**Canis lupus Lamin B2 (LMNB2)**

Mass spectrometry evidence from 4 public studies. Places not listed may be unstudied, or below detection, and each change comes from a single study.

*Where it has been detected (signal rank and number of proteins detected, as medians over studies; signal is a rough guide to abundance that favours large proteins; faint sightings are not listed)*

  mammary tumor | rank 160 of 2000 (1 study)
  MDCK cells (Canis lupus familiaris with Influenza A virus) | rank 640 of 1300 (1 study)
  SI-6 cells (Canis lupus familiaris with Influenza A virus) | rank 660 of 1300 (1 study)
  endothelial colony-forming cells | rank 1900 of 7200 (1 study)

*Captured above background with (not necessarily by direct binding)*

  claudin 18.1 pull-down vs GFP alone — anti-GFP pull-downs from MDCK-C7 cells expressing tagged human claudins or GFP — quantified only in Claudin 18.1 (n=4)